Title: Immunoglobulin heavy variable 1-3 (IGHV1-3), Homo sapiens [A0A0C4DH29]

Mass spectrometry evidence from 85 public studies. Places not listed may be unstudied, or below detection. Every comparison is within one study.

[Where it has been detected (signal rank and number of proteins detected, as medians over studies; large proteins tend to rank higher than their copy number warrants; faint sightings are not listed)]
tear fluid | rank 87 of 2400 (3 studies, 76 to 670)
ovary | rank 120 of 2300 (1 study)
seroma fluid | rank 130 of 210 (1 study)
blood plasma | rank 200 of 390 (29 studies, middle half 170 to 270)
surgical drain fluid | rank 440 of 1700 (1 study)
aqueous humor | rank 290 of 700 (5 studies, 170 to 440)
cerebrospinal fluid | rank 350 of 1000 (6 studies, 220 to 830)
blood serum | rank 220 of 400 (11 studies, middle half 200 to 260)
drain fluid | rank 460 of 1500 (1 study)
vitreous humor | rank 290 of 540 (1 study)
thyroid | rank 660 of 2200 (1 study)
anterior lens capsule | rank 1200 of 5500 (1 study)
appendix | rank 810 of 2000 (1 study)
amniotic fluid | rank 790 of 1700 (2 studies, 710 to 870)
sputum | rank 680 of 1200 (2 studies, 360 to 990)
placenta | rank 1000 of 2500 (1 study)
tonsil | rank 950 of 2200 (1 study)
seminal vesicle | rank 890 of 1800 (1 study)
lymph node perfusate | rank 940 of 1500 (1 study)
anus | rank 1200 of 2600 (1 study)
myocardium | rank 1400 of 2800 (1 study)
skin | rank 2100 of 5300 (2 studies, 2000 to 2200)
ovarian tumor | rank 2400 of 6400 (1 study)
aortic valve | rank 1900 of 3800 (1 study)
prostate | rank 1600 of 2500 (1 study)
thyroid gland | rank 2100 of 4000 (1 study)
lung | rank 3100 of 6600 (2 studies, 230 to 5900)
oral squamous cell carcinoma | rank 2600 of 4600 (1 study)
colon | rank 2800 of 4400 (1 study)
adrenal gland | rank 3200 of 5600 (2 studies, 1800 to 4600)
liver metastasis | rank 4200 of 7000 (1 study)
pancreatic tumor | rank 4700 of 7600 (1 study)

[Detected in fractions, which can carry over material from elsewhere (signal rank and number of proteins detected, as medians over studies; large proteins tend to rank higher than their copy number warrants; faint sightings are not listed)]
kidney machine perfusate, depleted of abundant proteins | rank 130 of 600 (1 study)
blood plasma, extracellular vesicles | rank 220 of 740 (3 studies, 38 to 220)
ascites, extracellular vesicles | rank 330 of 1500 (1 study)
blood plasma, depleted of abundant proteins | rank 350 of 1600 (2 studies, 280 to 420)

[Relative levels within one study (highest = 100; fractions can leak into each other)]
fractions of blood plasma: extracellular vesicles 100, whole 33

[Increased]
severe vs mild COVID-19, in extracellular vesicles isolated from human blood plasma: 5.8× (n=8)
12 months of age vs 3 months of age, in serum from infants in a mother-infant cohort: 1.7× (n=22)
end of surgery vs before surgery, in serum of patients undergoing elective major surgery: 1.6× (n=20)
autoimmune hepatitis vs metabolic dysfunction-associated steatotic liver disease, in liver tissue of adults: 1.6× (n=15)
reconditioning with whole blood vs decellularized, in tissue-engineered human veins: 7.7× (n=15)

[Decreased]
adrenocortical tumour vs normal adrenal tissue, in adrenal gland tissue from children: 1.6× (n=32)

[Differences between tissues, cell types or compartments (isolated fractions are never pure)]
EV-rich SEC fraction vs bulk protein SEC fraction, in Homo sapiens ascites: 5.6× lower (n=12)
extracellular vesicles vs neat plasma, in Homo sapiens blood plasma: 2.2× higher (n=2, technical repeats)